## Felis catus CCT7, T-complex protein 1 subunit eta

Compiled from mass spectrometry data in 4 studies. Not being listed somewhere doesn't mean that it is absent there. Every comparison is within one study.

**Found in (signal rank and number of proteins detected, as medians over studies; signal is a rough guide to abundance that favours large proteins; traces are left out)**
renal cortex	no. 180 of 2600 (1 study)
oocytes	no. 290 of 3200 (1 study)
brain	no. 210 of 1300 (1 study)
renal medulla	no. 300 of 2400 (1 study)
blood serum	no. 850 of 1600 (1 study)